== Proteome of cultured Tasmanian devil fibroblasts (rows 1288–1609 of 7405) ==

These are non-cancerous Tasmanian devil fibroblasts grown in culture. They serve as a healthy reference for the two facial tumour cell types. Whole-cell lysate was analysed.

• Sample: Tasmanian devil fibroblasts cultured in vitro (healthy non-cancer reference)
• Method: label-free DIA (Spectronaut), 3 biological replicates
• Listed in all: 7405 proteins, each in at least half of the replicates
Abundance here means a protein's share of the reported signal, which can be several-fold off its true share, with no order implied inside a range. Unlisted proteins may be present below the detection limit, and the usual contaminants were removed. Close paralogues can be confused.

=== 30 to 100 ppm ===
symbol,protein_name
A0A7N4P0T5,Lysophospholipid acyltransferase 7
A0A7N4P5T2,Ig-like domain-containing protein
A0A7N4PA22,Myosin motor domain-containing protein
A0A7N4PBR4,RRM domain-containing protein
A0A7N4PLL5,VWFA domain-containing protein
A0A7N4PPI5,RALY RNA binding protein like
A0A7N4PU66,LSM12 anticodon-binding domain-containing protein
A0A7N4V5J8,MARVEL domain-containing protein
ABCF2,ATP binding cassette subfamily F member 2
ABR,ABR activator of RhoGEF and GTPase
ACADVL,Acyl-CoA dehydrogenase very long chain
ACAP2,"Arf-GAP with coiled-coil, ANK repeat and PH domain-containing protein"
ACP2,"Acid phosphatase 2, lysosomal"
ACSBG2,AMP-dependent synthetase/ligase domain-containing protein
AFAP1,Actin filament associated protein 1
AHCY,Adenosylhomocysteinase
AHNAK2,PDZ domain-containing protein
AIFM1,Apoptosis inducing factor mitochondria associated 1
AIMP2,Aminoacyl tRNA synthase complex-interacting multifunctional protein 2
AKAP6,A-kinase anchoring protein 6
AKT1,RAC-alpha serine/threonine-protein kinase
ALDH3A2,Aldehyde dehydrogenase
ANO10,Anoctamin
AP3D1,Adaptor related protein complex 3 subunit delta 1
API5,Apoptosis inhibitor 5
APMAP,Adipocyte plasma membrane-associated protein
ARFGAP3,Arf-GAP domain-containing protein
ARHGEF2,Rho guanine nucleotide exchange factor 2
ARL4C,ADP ribosylation factor like GTPase 4C
ARPC5L,Actin-related protein 2/3 complex subunit 5
ATG4B,Cysteine protease
ATL3,Atlastin GTPase 3
ATP13A1,Endoplasmic reticulum transmembrane helix translocase
ATP5ME,"ATP synthase subunit e, mitochondrial"
ATP6V0A1,V-type proton ATPase subunit a
ATP6V1C1,V-type proton ATPase subunit C
ATP6V1E1,ATPase H+ transporting V1 subunit E1
ATP6V1F,V-type proton ATPase subunit F
ATXN2L,Ataxin 2 like
AUP1,Lipid droplet-regulating VLDL assembly factor AUP1
BASP1,Brain abundant membrane attached signal protein 1
BNIP2,BCL2 interacting protein 2
BPGM,Phosphoglycerate mutase
BZW2,Basic leucine zipper and W2 domains 2
CAP2,Adenylyl cyclase-associated protein
CAT,Catalase
CCDC178,Coiled-coil domain containing 178
CD58,Ig-like domain-containing protein
CD99,CD99 molecule (Xg blood group)
CHCHD2,CHCH domain-containing protein
CIAPIN1,Anamorsin
CISD2,CDGSH iron-sulfur domain-containing protein 2
CKMT1A,creatine kinase
CLDND1,Claudin domain containing 1
CLIC4,Chloride intracellular channel protein
CLIC5,Chloride intracellular channel protein
CLINT1,Clathrin interactor 1
CNN3,Calponin
CNOT1,CCR4-NOT transcription complex subunit 1
COL15A1,Collagen type XV alpha 1 chain
COL18A1,Collagen type XVIII alpha 1 chain
COL1A1,Collagen type I alpha 1 chain
COL1A2,Fibrillar collagen NC1 domain-containing protein
COL2A1,Collagen type II alpha 1 chain
COPG2,Coatomer subunit gamma
COPS2,COP9 signalosome subunit 2
CSK,Tyrosine-protein kinase
CSNK1A1,Protein kinase domain-containing protein
CSRP2,Cysteine and glycine rich protein 2
CSTF2,Cleavage stimulation factor subunit 2
CTBP2,C-terminal binding protein 2
CTSH,Cathepsin H
CTSZ,cathepsin X
CUEDC1,CUE domain containing 1
CUL4A,Cullin 4A
CYB5R1,NADH-cytochrome b5 reductase
CYBC1,Essential for reactive oxygen species protein
CYFIP1,Cytoplasmic FMR1-interacting protein
DBNL,Drebrin like
DCLK1,Doublecortin like kinase 1
DCPS,m7GpppX diphosphatase
DCTN3,Dynactin subunit 3
DCTN4,Dynactin subunit 4
DCTPP1,dCTP pyrophosphatase 1
DERL1,Derlin
DHRS1,Dehydrogenase/reductase 1
DKC1,Uncharacterized protein
DNAJA3,DnaJ heat shock protein family (Hsp40) member A3
DNAJC13,DnaJ heat shock protein family (Hsp40) member C13
DNM1L,Dynamin 1 like
DOCK7,Dedicator of cytokinesis 7
DRG2,Developmentally regulated GTP binding protein 2
DUT,Deoxyuridine 5'-triphosphate nucleotidohydrolase
DYNC1I2,Dynein cytoplasmic 1 intermediate chain 2
DYNLL1,Dynein light chain
DYNLL2,Dynein light chain
EFHD2,EF-hand domain family member D2
EIF2B5,eIF-2B GDP-GTP exchange factor subunit epsilon
EIF3M,Eukaryotic translation initiation factor 3 subunit M
ELAVL3,ELAV-like protein
EMC6,ER membrane protein complex subunit 6
EMC7,ER membrane protein complex subunit 7
EML2,EMAP like 2
EPB41L2,Erythrocyte membrane protein band 4.1 like 2
EPS15L1,Epidermal growth factor receptor pathway substrate 15 like 1
ERGIC3,Endoplasmic reticulum-Golgi intermediate compartment protein
ESYT2,Extended synaptotagmin 2
ETFDH,Electron transfer flavoprotein-ubiquinone oxidoreductase
FAM98A,Family with sequence similarity 98 member A
FAP,Dipeptidyl peptidase 4
FARP1,"FERM, ARH/RhoGEF and pleckstrin domain protein 1"
FEN1,Flap endonuclease 1
FHL2,Four and a half LIM domains 2
FLOT2,Flotillin
FZD2,Frizzled-2
G3VA09,Histone H2B
G3VJB0,Sushi domain-containing protein
GBA1,Glucosylceramidase
GGA3,"Golgi associated, gamma adaptin ear containing, ARF binding protein 3"
GGCX,Vitamin K-dependent gamma-carboxylase
GLA,Alpha-galactosidase
GLB1,Beta-galactosidase
GMPR2,GMP reductase
GNAI3,G protein subunit alpha i3
GNB1,G protein subunit beta 1
GNS,N-acetylglucosamine-6-sulfatase
GOLT1B,Golgi transport 1B
GORASP2,Golgi reassembly stacking protein 2
GOSR2,Golgi SNAP receptor complex member 2
GPX8,Glutathione peroxidase
GRK2,G protein-coupled receptor kinase
GRPEL1,GrpE protein homolog
GSTK1,Glutathione S-transferase kappa
GTPBP4,Nucleolar GTP-binding protein 1
GYS2,Glycogen [starch] synthase
HINT1,HIT domain-containing protein
HNRNPLL,Heterogeneous nuclear ribonucleoprotein L like
HRAS,"HRas proto-oncogene, GTPase"
HSD17B11,Hydroxysteroid 17-beta dehydrogenase 11
HSPA14,Heat shock protein family A (Hsp70) member 14
HSPBP1,Nucleotide exchange factor Fes1 domain-containing protein
HUWE1,HECT-type E3 ubiquitin transferase
IDH3B,Isocitrate dehydrogenase
IDH3G,Isocitrate dehydrogenase
IDI1,isopentenyl-diphosphate Delta-isomerase
ITIH3,Inter-alpha-trypsin inhibitor heavy chain 3
KLC2,Kinesin light chain
KLC4,Kinesin light chain
KPNA4,Importin subunit alpha
KRAS,"KRAS proto-oncogene, GTPase"
KRT14,IF rod domain-containing protein
LAMTOR3,Ragulator complex protein LAMTOR3
LBR,Delta(14)-sterol reductase LBR
LCLAT1,Phospholipid/glycerol acyltransferase domain-containing protein
LMO7,LIM domain 7
LNPEP,Leucyl and cystinyl aminopeptidase
LOC100919047,Ceramide synthase 4
LOC100921760,Globin family profile domain-containing protein
LOC100922817,Solute carrier family 25 member 1
LOC100923659,Transmembrane protein 14C
LOC100927631,N-acetyltransferase domain-containing protein
LOC100927947,Ig-like domain-containing protein
LOC100932208,Uncharacterized protein
LOC100933051,Protein kinase domain-containing protein
LOC100934242,Ribosomal L1 domain containing 1
LOC105749295,Serpin domain-containing protein
LONP1,"Lon protease homolog, mitochondrial"
LPCAT1,Lysophosphatidylcholine acyltransferase 1
LRIG1,Leucine rich repeats and immunoglobulin like domains 1
LSG1,Large 60S subunit nuclear export GTPase 1
LZIC,Leucine zipper and CTNNBIP1 domain containing
MACROH2A2,Core histone macro-H2A
MAGT1,Magnesium transporter 1
MAN2A1,Alpha-mannosidase
MAP1LC3A,Microtubule associated protein 1 light chain 3 alpha
MAT2B,Methionine adenosyltransferase 2 subunit beta
MCAM,Melanoma cell adhesion molecule
MCM2,DNA replication licensing factor MCM2
MGST3,Microsomal glutathione S-transferase 3
MOB2,MOB kinase activator 2
MOV10,RNA helicase
MRPL52,Large ribosomal subunit protein mL52
MRPS30,Mitochondrial ribosomal protein S30
MSH2,DNA mismatch repair protein
MSH3,MutS homolog 3
MSRB3,Peptide-methionine (R)-S-oxide reductase
MTA2,Metastasis associated 1 family member 2
MYH10,Myosin heavy chain 10
NAA25,"N-alpha-acetyltransferase 25, NatB auxiliary subunit"
NAA50,"N-alpha-acetyltransferase 50, NatE catalytic subunit"
NCDN,Neurochondrin
NDUFA2,NADH dehydrogenase [ubiquinone] 1 alpha subcomplex subunit 2
NDUFA5,NADH dehydrogenase [ubiquinone] 1 alpha subcomplex subunit 5
NDUFA8,NADH dehydrogenase [ubiquinone] 1 alpha subcomplex subunit 8
NDUFB6,NADH dehydrogenase [ubiquinone] 1 beta subcomplex subunit 6
NDUFB9,NADH dehydrogenase [ubiquinone] 1 beta subcomplex subunit 9
NDUFS7,"NADH dehydrogenase [ubiquinone] iron-sulfur protein 7, mitochondrial"
NEK9,NIMA related kinase 9
NFS1,cysteine desulfurase
NIT2,Nitrilase family member 2
NOLC1,Nucleolar and coiled-body phosphoprotein 1
NOP56,Nop domain-containing protein
NPEPL1,Aminopeptidase like 1
NPLOC4,"NPL4 homolog, ubiquitin recognition factor"
NRDC,Nardilysin convertase
NUP93,Nuclear pore complex protein Nup93
OGDHL,oxoglutarate dehydrogenase (succinyl-transferring)
OPA1,"Dynamin-like 120 kDa protein, mitochondrial"
OSBP,Oxysterol-binding protein
PABPN1,Poly(A) binding protein nuclear 1
PACSIN2,Protein kinase C and casein kinase substrate in neurons 2
PARP1,Poly [ADP-ribose] polymerase
PCMT1,Protein-L-isoaspartate O-methyltransferase
PCOLCE,Procollagen C-endopeptidase enhancer
PCYOX1,Prenylcysteine oxidase 1
PDCD10,Programmed cell death 10
PFDN4,Prefoldin subunit 4
PGRMC2,Cytochrome b5 heme-binding domain-containing protein
PIEZO2,Piezo-type mechanosensitive ion channel component
PITPNB,Phosphatidylinositol transfer protein beta
PLAA,Phospholipase A2 activating protein
PLCH1,Phosphoinositide phospholipase C
PLIN3,Perilipin
PLXDC2,Plexin domain containing 2
PMPCB,"Peptidase, mitochondrial processing subunit beta"
POLR2B,DNA-directed RNA polymerase subunit beta
POLR2C,RNA polymerase II subunit C
POLR2E,DNA-directed RNA polymerase II subunit E
PPFIA1,PTPRF interacting protein alpha 1
PPIH,Peptidyl-prolyl cis-trans isomerase
PPP2CA,Serine/threonine-protein phosphatase
PPP2R2A,Serine/threonine-protein phosphatase 2A 55 kDa regulatory subunit B
PPP3R1,"Protein phosphatase 3 regulatory subunit B, alpha"
PPP4C,Serine/threonine-protein phosphatase
PPP6C,Serine/threonine-protein phosphatase
PREB,Prolactin regulatory element-binding protein
PRPF19,Pre-mRNA-processing factor 19
PRPF6,Pre-mRNA-processing factor 6
PRPSAP1,Phosphoribosyl pyrophosphate synthetase associated protein 1
PRRC2C,BAT2 N-terminal domain-containing protein
PSIP1,PC4 and SFRS1 interacting protein 1
PSMD9,26S proteasome non-ATPase regulatory subunit 9
PSME2,Proteasome activator subunit 2
PSMF1,Proteasome inhibitor PI31 subunit
PTPDC1,Protein tyrosine phosphatase domain containing 1
PTPRA,Receptor-type tyrosine-protein phosphatase alpha
PURA,Purine rich element binding protein A
QDPR,Quinoid dihydropteridine reductase
RAB27A,small monomeric GTPase
RAB5A,"RAB5A, member RAS oncogene family"
RAB8B,"RAB8B, member RAS oncogene family"
RAI14,Retinoic acid induced 14
RCC1,Regulator of chromosome condensation 1
RCC2,Regulator of chromosome condensation 2
RMDN3,Regulator of microtubule dynamics 3
RNF185,E3 ubiquitin-protein ligase RNF
RNPS1,RNA-binding protein with serine-rich domain 1
RPS4X,40S ribosomal protein S4
RRM2,Ribonucleotide reductase regulatory subunit M2
S100A6,Protein S100-A6
SAP18,Histone deacetylase complex subunit SAP18
SART1,"Spliceosome associated factor 1, recruiter of U4/U6.U5 tri-snRNP"
SCCPDH,Saccharopine dehydrogenase (putative)
SCD,Fatty acid desaturase domain-containing protein
SCFD1,Sec1 family domain containing 1
SCPEP1,Carboxypeptidase
SDHA,"Succinate dehydrogenase [ubiquinone] flavoprotein subunit, mitochondrial"
SEC24A,"SEC24 homolog A, COPII coat complex component"
SEC63,"SEC63 homolog, protein translocation regulator"
SEL1L,SEL1L adaptor subunit of ERAD E3 ubiquitin ligase
SELENOT,Selenoprotein T
SETD1A,"SET domain containing 1A, histone lysine methyltransferase"
SF3A3,Splicing factor 3a subunit 3
SIGMAR1,Sigma non-opioid intracellular receptor 1
SLC25A13,Solute carrier family 25 member 13
SLC25A20,Solute carrier family 25 member 20
SLC25A22,Solute carrier family 25 member 22
SLC27A4,Solute carrier family 27 member 4
SLC2A3,Major facilitator superfamily (MFS) profile domain-containing protein
SLC30A7,Zinc transporter
SLMAP,Sarcolemma associated protein
SNX2,Sorting nexin-2
SNX32,Sorting nexin 32
SNX6,Sorting nexin
SOAT1,O-acyltransferase
SPCS1,Signal peptidase complex subunit 1
SRC,Tyrosine-protein kinase
SRRT,Arsenite-resistance protein 2
SRSF5,Serine and arginine rich splicing factor 5
STAT1,Signal transducer and activator of transcription
STAU1,Staufen double-stranded RNA binding protein 1
SUCLA2,Succinate--CoA ligase
SUGT1,"SGT1 homolog, MIS12 kinetochore complex assembly cochaperone"
SYPL1,Synaptophysin like 1
TCERG1,Transcription elongation regulator 1
TES,Testin
TFCP2,Grh/CP2 DB domain-containing protein
TGFB1I1,Transforming growth factor beta-1-induced transcript 1 protein
THOC1,Death domain-containing protein
THUMPD1,THUMP domain containing 1
TIA1,TIA1 cytotoxic granule associated RNA binding protein
TM9SF1,Transmembrane 9 superfamily member
TMX4,Thioredoxin domain-containing protein
TNIK,TRAF2 and NCK interacting kinase
TOMM34,Translocase of outer mitochondrial membrane 34
TPP2,Tripeptidyl-peptidase 2
TRA2B,RRM domain-containing protein
TRAP1,TNF receptor associated protein 1
TREX2,exodeoxyribonuclease III
TRMT112,Multifunctional methyltransferase subunit TRM112-like protein
TSFM,"Elongation factor Ts, mitochondrial"
TUBG1,Tubulin gamma chain
UBA6,Ubiquitin like modifier activating enzyme 6
UBFD1,Ubiquitin-like domain-containing protein
UPF2,UPF2 regulator of nonsense mediated mRNA decay
USP9X,ubiquitinyl hydrolase 1
VPS25,Vacuolar protein-sorting-associated protein 25
VPS26B,"VPS26, retromer complex component B"
WBP2,WW domain binding protein 2
WDR91,WD repeat-containing protein 91
ZEB1,Zinc finger E-box binding homeobox 1
ZFP36L1,mRNA decay activator protein ZFP36